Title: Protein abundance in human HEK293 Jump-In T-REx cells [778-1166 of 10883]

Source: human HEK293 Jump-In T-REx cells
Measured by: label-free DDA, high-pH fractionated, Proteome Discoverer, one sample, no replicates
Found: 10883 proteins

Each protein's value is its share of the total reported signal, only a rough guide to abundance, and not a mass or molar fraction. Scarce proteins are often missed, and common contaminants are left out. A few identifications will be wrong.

Isocitrate dehydrogenase [NAD] subunit beta, mitochondrial (IDH3B): 0.027%; Alpha-centractin (ACTR1A): 0.026%; Transport and Golgi organization protein 1 homolog (MIA3): 0.026%; DNA topoisomerase 2-alpha (TOP2A): 0.026%; E3 ubiquitin/ISG15 ligase TRIM25 (TRIM25): 0.026%; NAD-dependent malic enzyme, mitochondrial (ME2): 0.026%; Cullin-1 (CUL1): 0.026%; ADP-ribosylation factor 3 (ARF3): 0.026%; 6-phosphogluconolactonase (PGLS): 0.026%; 26S proteasome non-ATPase regulatory subunit 14 (PSMD14): 0.026%; NADPH--cytochrome P450 reductase (POR): 0.026%; Aspartate--tRNA ligase, mitochondrial (DARS2): 0.026%; DBIRD complex subunit ZNF326 (ZNF326): 0.026%; ATP-dependent RNA helicase DDX39A (DDX39A): 0.026%; DNA/RNA-binding protein KIN17 (KIN): 0.026%; Protein 4.1 (EPB41): 0.026%; COP9 signalosome complex subunit 3 (COPS3): 0.025%; Exosome complex exonuclease RRP44 (DIS3): 0.025%; Small glutamine-rich tetratricopeptide repeat-containing protein alpha (SGTA): 0.025%; Inosine-5'-monophosphate dehydrogenase 1 (IMPDH1): 0.025%; Clustered mitochondria protein homolog (CLUH): 0.025%; DnaJ homolog subfamily C member 8 (DNAJC8): 0.025%; Cleavage and polyadenylation specificity factor subunit 2 (CPSF2): 0.025%; 26S proteasome non-ATPase regulatory subunit 7 (PSMD7): 0.025%; Fumarate hydratase, mitochondrial (FH): 0.025%; Nuclear pore complex protein Nup98-Nup96 (NUP98): 0.025%; CAP-Gly domain-containing linker protein 1 (CLIP1): 0.025%.
Xaa-Pro dipeptidase (PEPD): 0.025%; Rab GDP dissociation inhibitor alpha (GDI1): 0.025%; Peptidyl-prolyl cis-trans isomerase-like 1 (PPIL1): 0.025%; Synapse-associated protein 1 (SYAP1): 0.025%; Galactokinase (GALK1): 0.025%; Eukaryotic translation initiation factor 4H (EIF4H): 0.025%; Histone H2A.V (H2AZ2): 0.025%; 3'(2'),5'-bisphosphate nucleotidase 1 (BPNT1): 0.025%; Y-box-binding protein 3 (YBX3): 0.025%; Cullin-3 (CUL3): 0.025%; Src substrate cortactin (CTTN): 0.025%; Coiled-coil domain-containing protein 6 (CCDC6): 0.025%; Tubulin alpha-4A chain (TUBA4A): 0.025%; Cell division control protein 42 homolog (CDC42): 0.025%; Platelet-activating factor acetylhydrolase IB subunit alpha1 (PAFAH1B3): 0.025%; Dynein light chain 1, cytoplasmic (DYNLL1): 0.025%; Heterogeneous nuclear ribonucleoprotein H3 (HNRNPH3): 0.025%; KIF-binding protein (KIFBP): 0.025%; Hsc70-interacting protein (ST13): 0.025%; PDZ and LIM domain protein 5 (PDLIM5): 0.025%; Constitutive coactivator of PPAR-gamma-like protein 1 (FAM120A): 0.025%; Transportin-1 (TNPO1): 0.025%; Nck-associated protein 1 (NCKAP1): 0.025%; Polyribonucleotide nucleotidyltransferase 1, mitochondrial (PNPT1): 0.025%; Calpastatin (CAST): 0.025%; Radixin (RDX): 0.025%; Replication protein A 32 kDa subunit (RPA2): 0.025%.
Sec1 family domain-containing protein 1 (SCFD1): 0.025%; Condensin complex subunit 2 (NCAPH): 0.025%; Platelet-activating factor acetylhydrolase IB subunit beta (PAFAH1B1): 0.025%; Carnitine O-palmitoyltransferase 2, mitochondrial (CPT2): 0.025%; Importin-7 (IPO7): 0.024%; Tubulin-specific chaperone E (TBCE): 0.024%; Vesicle-associated membrane protein-associated protein A (VAPA): 0.024%; Eukaryotic translation initiation factor 2 subunit 3 (EIF2S3): 0.024%; Eukaryotic translation initiation factor 4 gamma 3 (EIF4G3): 0.024%; Catenin delta-1 (CTNND1): 0.024%; Glutamine--fructose-6-phosphate aminotransferase [isomerizing] 1 (GFPT1): 0.024%; Moesin (MSN): 0.024%; Protein transport protein Sec24C (SEC24C): 0.024%; WD40 repeat-containing protein SMU1 (SMU1): 0.024%; Metastasis-associated protein MTA2 (MTA2): 0.024%; ATP synthase F(0) complex subunit g, mitochondrial (ATP5MG): 0.024%; Ras-related protein Rab-14 (RAB14): 0.024%; Bifunctional 3'-phosphoadenosine 5'-phosphosulfate synthase 2 (PAPSS2): 0.024%; Polypyrimidine tract-binding protein 3 (PTBP3): 0.024%; Paraspeckle component 1 (PSPC1): 0.024%; General transcription factor 3C polypeptide 1 (GTF3C1): 0.024%; Nucleosome assembly protein 1-like 4 (NAP1L4): 0.024%; Probable ATP-dependent RNA helicase DDX6 (DDX6): 0.024%; eIF5-mimic protein 2 (BZW1): 0.024%; 26S proteasome non-ATPase regulatory subunit 12 (PSMD12): 0.024%; Nuclear pore complex protein Nup153 (NUP153): 0.024%; Protein FAM50A (FAM50A): 0.024%.
Dihydropyrimidinase-related protein 3 (DPYSL3): 0.024%; Thioredoxin-related transmembrane protein 1 (TMX1): 0.024%; Heterochromatin protein 1-binding protein 3 (HP1BP3): 0.024%; Nucleolar complex protein 2 homolog (NOC2L): 0.024%; Myosin light polypeptide 6 (MYL6): 0.024%; Signal recognition particle subunit SRP72 (SRP72): 0.024%; Macrophage migration inhibitory factor (MIF): 0.024%; Methylcrotonoyl-CoA carboxylase beta chain, mitochondrial (MCCC2): 0.023%; Isocitrate dehydrogenase [NADP], mitochondrial (IDH2): 0.023%; Eukaryotic peptide chain release factor GTP-binding subunit ERF3A (GSPT1): 0.023%; Mitogen-activated protein kinase 1 (MAPK1): 0.023%; Polyadenylate-binding protein 2 (PABPN1): 0.023%; Casein kinase II subunit beta (CSNK2B): 0.023%; BAG family molecular chaperone regulator 2 (BAG2): 0.023%; Deoxyuridine 5'-triphosphate nucleotidohydrolase, mitochondrial (DUT): 0.023%; WW domain-binding protein 11 (WBP11): 0.023%; E3 ubiquitin-protein ligase BRE1B (RNF40): 0.023%; Signal recognition particle subunit SRP68 (SRP68): 0.023%; H/ACA ribonucleoprotein complex subunit DKC1 (DKC1): 0.023%; Ribosome biogenesis protein BOP1 (BOP1): 0.023%; Retrotransposon-derived protein PEG10 (PEG10): 0.023%; Eukaryotic translation initiation factor 2A (EIF2A): 0.023%; Coatomer subunit gamma-2 (COPG2): 0.023%; Serine/arginine-rich splicing factor 9 (SRSF9): 0.023%; Peptidyl-prolyl cis-trans isomerase NIMA-interacting 1 (PIN1): 0.023%; Septin-9 (SEPTIN9): 0.023%; 2',3'-cyclic-nucleotide 3'-phosphodiesterase (CNP): 0.023%.
Caldesmon (CALD1): 0.023%; Rho-associated protein kinase 2 (ROCK2): 0.023%; Small nuclear ribonucleoprotein Sm D1 (SNRPD1): 0.023%; Enhancer of rudimentary homolog (ERH): 0.023%; Succinate dehydrogenase [ubiquinone] iron-sulfur subunit, mitochondrial (SDHB): 0.023%; Sorbitol dehydrogenase (SORD): 0.023%; NAD(P)H-hydrate epimerase (NAXE): 0.023%; Unconventional myosin-Ib (MYO1B): 0.023%; mRNA turnover protein 4 homolog (MRTO4): 0.022%; Aminoacyl tRNA synthase complex-interacting multifunctional protein 2 (AIMP2): 0.022%; YLP motif-containing protein 1 (YLPM1): 0.022%; Elongin-C (ELOC): 0.022%; Thymidylate synthase (TYMS): 0.022%; Splicing factor 1 (SF1): 0.022%; DnaJ homolog subfamily A member 2 (DNAJA2): 0.022%; Prolyl endopeptidase (PREP): 0.022%; U4/U6.U5 tri-snRNP-associated protein 1 (SART1): 0.022%; Epoxide hydrolase 1 (EPHX1): 0.022%; RNA-binding protein 12 (RBM12): 0.022%; Spliceosome associated factor 3, U4/U6 recycling protein (SART3): 0.022%; CCAAT/enhancer-binding protein zeta (CEBPZ): 0.022%; RNA-binding protein 28 (RBM28): 0.022%; Cytoplasmic dynein 1 light intermediate chain 1 (DYNC1LI1): 0.022%; COP9 signalosome complex subunit 2 (COPS2): 0.022%; Cytochrome c (CYCS): 0.022%; A-kinase anchor protein 9 (AKAP9): 0.022%; Cytochrome b5 (CYB5A): 0.022%.
Cystatin-B (CSTB): 0.022%; Monofunctional C1-tetrahydrofolate synthase, mitochondrial (MTHFD1L): 0.022%; Cullin-2 (CUL2): 0.022%; Mitochondrial-processing peptidase subunit beta (PMPCB): 0.022%; Proteasome subunit beta type-2 (PSMB2): 0.022%; Golgi-specific brefeldin A-resistance guanine nucleotide exchange factor 1 (GBF1): 0.022%; Msx2-interacting protein (SPEN): 0.022%; Interferon-induced, double-stranded RNA-activated protein kinase (EIF2AK2): 0.022%; Core histone macro-H2A.2 (MACROH2A2): 0.022%; Proteasome subunit beta type-6 (PSMB6): 0.022%; Nucleolar complex protein 3 homolog (NOC3L): 0.022%; Ubiquitin thioesterase OTUB1 (OTUB1): 0.022%; F-actin-capping protein subunit alpha-1 (CAPZA1): 0.022%; High mobility group protein B3 (HMGB3): 0.021%; ATP-dependent RNA helicase DDX50 (DDX50): 0.021%; Ubiquitin carboxyl-terminal hydrolase 39 (USP39): 0.021%; RNA-binding protein Raly (RALY): 0.021%; Thymidylate kinase (DTYMK): 0.021%; Serine/threonine-protein phosphatase PGAM5, mitochondrial (PGAM5): 0.021%; Methionine adenosyltransferase 2 subunit beta (MAT2B): 0.021%; Pericentrin (PCNT): 0.021%; TP53-binding protein 1 (TP53BP1): 0.021%; Eukaryotic translation initiation factor 3 subunit K (EIF3K): 0.021%; Thioredoxin-like protein 1 (TXNL1): 0.021%; Protein phosphatase 1 regulatory subunit 12A (PPP1R12A): 0.021%; SWI/SNF complex subunit SMARCC2 (SMARCC2): 0.021%; Dual E2 ubiquitin-conjugating enzyme/E3 ubiquitin-protein ligase BIRC6 (BIRC6): 0.021%.
SNW domain-containing protein 1 (SNW1): 0.021%; Zinc finger protein 566 (ZNF566): 0.021%; Membrane-associated progesterone receptor component 1 (PGRMC1): 0.021%; L-xylulose reductase (DCXR): 0.021%; U5 small nuclear ribonucleoprotein 40 kDa protein (SNRNP40): 0.021%; Transformation/transcription domain-associated protein (TRRAP): 0.021%; Large ribosomal subunit protein eL37 (RPL37): 0.021%; RNA transcription, translation and transport factor protein (RTRAF): 0.021%; Bleomycin hydrolase (BLMH): 0.021%; Fatty acid CoA ligase Acsl3 (ACSL3): 0.021%; Synaptic vesicle membrane protein VAT-1 homolog (VAT1): 0.021%; Hexokinase-2 (HK2): 0.021%; Fanconi anemia group I protein (FANCI): 0.021%; Serine--tRNA ligase, mitochondrial (SARS2): 0.021%; Cleavage and polyadenylation specificity factor subunit 5 (NUDT21): 0.021%; GRB10-interacting GYF protein 2 (GIGYF2): 0.021%; Dynamin-2 (DNM2): 0.021%; E3 ubiquitin-protein ligase BRE1A (RNF20): 0.021%; Kinesin-like protein KIF23 (KIF23): 0.021%; Very long-chain specific acyl-CoA dehydrogenase, mitochondrial (ACADVL): 0.021%; Glutathione synthetase (GSS): 0.021%; Superkiller complex protein 3 (SKIC3): 0.021%; Protein Red (IK): 0.021%; DNA-directed RNA polymerase I subunit RPA1 (POLR1A): 0.021%; Nucleolar transcription factor 1 (UBTF): 0.021%; Utrophin (UTRN): 0.021%; Chromobox protein homolog 3 (CBX3): 0.021%.
Dolichyl-diphosphooligosaccharide--protein glycosyltransferase 48 kDa subunit (DDOST): 0.021%; RNA-binding protein 10 (RBM10): 0.021%; N-acetylneuraminate-9-phosphate synthase (NANS): 0.021%; Lipopolysaccharide-responsive and beige-like anchor protein (LRBA): 0.021%; Laminin subunit beta-1 (LAMB1): 0.021%; Elongation factor Ts, mitochondrial (TSFM): 0.021%; STE20/SPS1-related proline-alanine-rich protein kinase (STK39): 0.021%; WD repeat-containing protein 18 (WDR18): 0.02%; Emerin (EMD): 0.02%; Flotillin-2 (FLOT2): 0.02%; Methylthioribose-1-phosphate isomerase (MRI1): 0.02%; Uroporphyrinogen decarboxylase (UROD): 0.02%; ATP-dependent Clp protease proteolytic subunit, mitochondrial (CLPP): 0.02%; Coiled-coil domain-containing protein 124 (CCDC124): 0.02%; WD repeat and HMG-box DNA-binding protein 1 (WDHD1): 0.02%; 26S proteasome non-ATPase regulatory subunit 8 (PSMD8): 0.02%; Dihydrolipoyllysine-residue acetyltransferase component of pyruvate dehydrogenase complex, mitochondrial (DLAT): 0.02%; Metastasis-associated protein MTA1 (MTA1): 0.02%; Tight junction protein 1 (TJP1): 0.02%; Small ribosomal subunit protein mS39 (PTCD3): 0.02%; NEDD8-conjugating enzyme Ubc12 (UBE2M): 0.02%; DNA polymerase alpha catalytic subunit (POLA1): 0.02%; Peptidyl-prolyl cis-trans isomerase FKBP5 (FKBP5): 0.02%; Splicing factor 3A subunit 2 (SF3A2): 0.02%; Amine oxidase [flavin-containing] A (MAOA): 0.02%; Bromodomain-containing protein 2 (BRD2): 0.02%; Pericentriolar material 1 protein (PCM1): 0.02%.
Mitochondrial import inner membrane translocase subunit TIM44 (TIMM44): 0.02%; Peptidyl-prolyl cis-trans isomerase NIMA-interacting 4 (PIN4): 0.02%; Myosin regulatory light chain 12B (MYL12B): 0.02%; Cartilage-associated protein (CRTAP): 0.02%; AH receptor-interacting protein (AIP): 0.02%; Condensin complex subunit 3 (NCAPG): 0.02%; Glycerol-3-phosphate dehydrogenase, mitochondrial (GPD2): 0.02%; Acidic leucine-rich nuclear phosphoprotein 32 family member E (ANP32E): 0.02%; U4/U6 small nuclear ribonucleoprotein Prp3 (PRPF3): 0.02%; PDZ domain-containing protein GIPC1 (GIPC1): 0.02%; Succinate--CoA ligase [GDP-forming] subunit beta, mitochondrial (SUCLG2): 0.02%; Serine/threonine-protein phosphatase 5 (PPP5C): 0.02%; Tubulin gamma-1 chain (TUBG1): 0.02%; Disks large homolog 1 (DLG1): 0.02%; Double-strand break repair protein MRE11 (MRE11): 0.02%; Large proline-rich protein BAG6 (BAG6): 0.02%; RNA cytidine acetyltransferase (NAT10): 0.02%; Disco-interacting protein 2 homolog B (DIP2B): 0.02%; Ribose-phosphate pyrophosphokinase 1 (PRPS1): 0.02%; 3-mercaptopyruvate sulfurtransferase (MPST): 0.02%; Proteasome subunit alpha type-2 (PSMA2): 0.02%; Activity-dependent neuroprotector homeobox protein (ADNP): 0.02%; Proteasome activator complex subunit 3 (PSME3): 0.02%; Wings apart-like protein homolog (WAPL): 0.02%; Succinyl-CoA:3-ketoacid coenzyme A transferase 1, mitochondrial (OXCT1): 0.02%; Medium-chain specific acyl-CoA dehydrogenase, mitochondrial (ACADM): 0.02%; Coiled-coil and C2 domain-containing protein 1A (CC2D1A): 0.02%.
Hydroxysteroid dehydrogenase-like protein 2 (HSDL2): 0.02%; p21-activated protein kinase-interacting protein 1 (PAK1IP1): 0.02%; U4/U6 small nuclear ribonucleoprotein Prp4 (PRPF4): 0.019%; Thioredoxin reductase 1, cytoplasmic (TXNRD1): 0.019%; Transmembrane emp24 domain-containing protein 10 (TMED10): 0.019%; Gamma-taxilin (TXLNG): 0.019%; Bystin (BYSL): 0.019%; Adenylate kinase 4, mitochondrial (AK4): 0.019%; Spermatid perinuclear RNA-binding protein (STRBP): 0.019%; Developmentally-regulated GTP-binding protein 2 (DRG2): 0.019%; Acylamino-acid-releasing enzyme (APEH): 0.019%; Endothelial differentiation-related factor 1 (EDF1): 0.019%; Receptor expression-enhancing protein 5 (REEP5): 0.019%; DnaJ homolog subfamily C member 2 (DNAJC2): 0.019%; Mitochondrial import receptor subunit TOM70 (TOMM70): 0.019%; Tubulin beta-6 chain (TUBB6): 0.019%; Tetratricopeptide repeat protein 1 (TTC1): 0.019%; ERO1-like protein alpha (ERO1A): 0.019%; Scaffold attachment factor B2 (SAFB2): 0.019%; General transcription factor 3C polypeptide 5 (GTF3C5): 0.019%; Guanine nucleotide-binding protein-like 3 (GNL3): 0.019%; Small ribosomal subunit protein eS27 (RPS27): 0.019%; Activating signal cointegrator 1 complex subunit 3 (ASCC3): 0.019%; Immunity-related GTPase family Q protein (IRGQ): 0.019%; G-rich sequence factor 1 (GRSF1): 0.019%; Rho guanine nucleotide exchange factor 2 (ARHGEF2): 0.019%; Ran-binding protein 3 (RANBP3): 0.019%.
Nucleolar GTP-binding protein 2 (GNL2): 0.019%; Tight junction protein 2 (TJP2): 0.019%; RNA-binding protein FXR1 (FXR1): 0.019%; Aflatoxin B1 aldehyde reductase member 2 (AKR7A2): 0.019%; Glycogen phosphorylase, brain form (PYGB): 0.019%; Glutaminase kidney isoform, mitochondrial (GLS): 0.019%; Squalene synthase (FDFT1): 0.019%; Nuclear pore complex protein Nup133 (NUP133): 0.019%; Double-strand-break repair protein rad21 homolog (RAD21): 0.019%; Splicing factor U2AF 35 kDa subunit (U2AF1): 0.019%; High mobility group protein HMG-I/HMG-Y (HMGA1): 0.019%; Actin-related protein 2/3 complex subunit 1A (ARPC1A): 0.019%; Mitofusin-1 (MFN1): 0.019%; AP-3 complex subunit beta-1 (AP3B1): 0.019%; Cellular tumor antigen p53 (TP53): 0.019%; Superkiller complex protein 2 (SKIC2): 0.019%; Heat shock-related 70 kDa protein 2 (HSPA2): 0.018%; ATP-dependent RNA helicase DDX24 (DDX24): 0.018%; NEDD8-activating enzyme E1 regulatory subunit (NAE1): 0.018%; Vesicle-trafficking protein SEC22b (SEC22B): 0.018%; Geranylgeranyl transferase type-2 subunit alpha (RABGGTA): 0.018%; BOS complex subunit NCLN (NCLN): 0.018%; Sorcin (SRI): 0.018%; Beta-hexosaminidase subunit beta (HEXB): 0.018%; Ribonucleoprotein PTB-binding 1 (RAVER1): 0.018%; Mannosyl-oligosaccharide glucosidase (MOGS): 0.018%; Serpin B6 (SERPINB6): 0.018%.
Carboxypeptidase D (CPD): 0.018%; DNA-directed RNA polymerase, mitochondrial (POLRMT): 0.018%; SURP and G-patch domain-containing protein 2 (SUGP2): 0.018%; Signal transducer and activator of transcription 3 (STAT3): 0.018%; TATA-binding protein-associated factor 172 (BTAF1): 0.018%; Uridine 5'-monophosphate synthase (UMPS): 0.018%; Calcium homeostasis endoplasmic reticulum protein (CHERP): 0.018%; Transcription factor BTF3 homolog 4 (BTF3L4): 0.018%; Flotillin-1 (FLOT1): 0.018%; Pre-mRNA-processing factor 40 homolog A (PRPF40A): 0.018%; Pescadillo homolog (PES1): 0.018%; Replication factor C subunit 4 (RFC4): 0.018%; Sterol-4-alpha-carboxylate 3-dehydrogenase, decarboxylating (NSDHL): 0.018%; Protein flightless-1 homolog (FLII): 0.018%; OCIA domain-containing protein 1 (OCIAD1): 0.018%; cAMP-dependent protein kinase type II-alpha regulatory subunit (PRKAR2A): 0.018%; DAZ-associated protein 1 (DAZAP1): 0.018%; Twinfilin-1 (TWF1): 0.018%; Succinate--CoA ligase [ADP/GDP-forming] subunit alpha, mitochondrial (SUCLG1): 0.018%; Very-long-chain enoyl-CoA reductase (TECR): 0.018%; Sorting nexin-1 (SNX1): 0.018%; Pseudouridylate synthase 7 homolog (PUS7): 0.018%; DnaJ homolog subfamily C member 9 (DNAJC9): 0.018%; N-alpha-acetyltransferase 10 (NAA10): 0.018%; ATP-dependent RNA helicase DDX3X (DDX3X): 0.018%; 28 kDa heat- and acid-stable phosphoprotein (PDAP1): 0.018%; Cytoplasmic aconitate hydratase (ACO1): 0.018%.
Fragile X messenger ribonucleoprotein 1 (FMR1): 0.018%; Nardilysin (NRDC): 0.018%; Transducin beta-like protein 3 (TBL3): 0.018%; Ankycorbin (RAI14): 0.018%; Protein kinase C and casein kinase substrate in neurons protein 2 (PACSIN2): 0.018%; ATP-dependent DNA helicase Q1 (RECQL): 0.018%; Peripheral plasma membrane protein CASK (CASK): 0.018%; Cytochrome c oxidase subunit 2 (MT-CO2): 0.018%; N-alpha-acetyltransferase 50 (NAA50): 0.018%; Nucleolar protein 14 (NOP14): 0.018%; Protein scribble homolog (SCRIB): 0.018%; Pachytene checkpoint protein 2 homolog (TRIP13): 0.018%; Non-selective voltage-gated ion channel VDAC3 (VDAC3): 0.018%; Phosphatidylinositol 5-phosphate 4-kinase type-2 gamma (PIP4K2C): 0.018%; Procollagen-lysine,2-oxoglutarate 5-dioxygenase 1 (PLOD1): 0.018%; Proteasome activator complex subunit 2 (PSME2): 0.018%; Serine/threonine-protein phosphatase PP1-beta catalytic subunit (PPP1CB): 0.018%; Delta(24)-sterol reductase (DHCR24): 0.018%; Coronin-1B (CORO1B): 0.018%; Very-long-chain 3-oxoacyl-CoA reductase (HSD17B12): 0.018%; Probable ATP-dependent RNA helicase DDX27 (DDX27): 0.017%; Mitochondrial import inner membrane translocase subunit TIM50 (TIMM50): 0.017%; Spectrin beta chain, non-erythrocytic 2 (SPTBN2): 0.017%; Striatin (STRN): 0.017%; CLIP-associating protein 1 (CLASP1): 0.017%; Zinc finger CCCH domain-containing protein 14 (ZC3H14): 0.017%; E3 ubiquitin-protein ligase HERC2 (HERC2): 0.017%.
Cysteine and glycine-rich protein 1 (CSRP1): 0.017%; Serine/threonine-protein kinase Nek9 (NEK9): 0.017%; Lysosomal alpha-glucosidase (GAA): 0.017%; Rab3 GTPase-activating protein non-catalytic subunit (RAB3GAP2): 0.017%; ER membrane protein complex subunit 1 (EMC1): 0.017%; Mannose-6-phosphate isomerase (MPI): 0.017%; Alpha-adducin (ADD1): 0.017%; Centromere protein F (CENPF): 0.017%; Cytochrome c oxidase subunit 6C (COX6C): 0.017%; AP-2 complex subunit mu (AP2M1): 0.017%; Procollagen galactosyltransferase 1 (COLGALT1): 0.017%; Thyroid receptor-interacting protein 6 (TRIP6): 0.017%; 5'-nucleotidase domain-containing protein 1 (NT5DC1): 0.017%; Lanosterol 14-alpha demethylase (CYP51A1): 0.017%; Malignant T-cell-amplified sequence 1 (MCTS1): 0.017%; Actin-like protein 6A (ACTL6A): 0.017%; Small ribosomal subunit protein mS22 (MRPS22): 0.017%; Parafibromin (CDC73): 0.017%; Insulin-like growth factor 2 mRNA-binding protein 2 (IGF2BP2): 0.017%; S-phase kinase-associated protein 1 (SKP1): 0.017%; Electrogenic aspartate/glutamate antiporter SLC25A13, mitochondrial (SLC25A13): 0.017%; AP-2 complex subunit alpha-1 (AP2A1): 0.017%; BolA-like protein 2 (BOLA2): 0.017%; Probable ATP-dependent RNA helicase DDX47 (DDX47): 0.017%; Serine/threonine-protein kinase N2 (PKN2): 0.017%; 14-3-3 protein beta/alpha (YWHAB): 0.017%; Spermine synthase (SMS): 0.017%.
ATPase family AAA domain-containing protein 3A (ATAD3A): 0.017%; Low molecular weight phosphotyrosine protein phosphatase (ACP1): 0.017%; Hepatocyte growth factor-regulated tyrosine kinase substrate (HGS): 0.017%; Mitochondrial proton/calcium exchanger protein (LETM1): 0.017%; RNA-binding protein RO60 (RO60): 0.017%; Protein enabled homolog (ENAH): 0.017%; Nuclear RNA export factor 1 (NXF1): 0.017%; Golgi apparatus protein 1 (GLG1): 0.017%; Ribonucleases P/MRP protein subunit POP1 (POP1): 0.017%; BRCA2 and CDKN1A-interacting protein (BCCIP): 0.017%; Alpha-aminoadipic semialdehyde synthase, mitochondrial (AASS): 0.017%.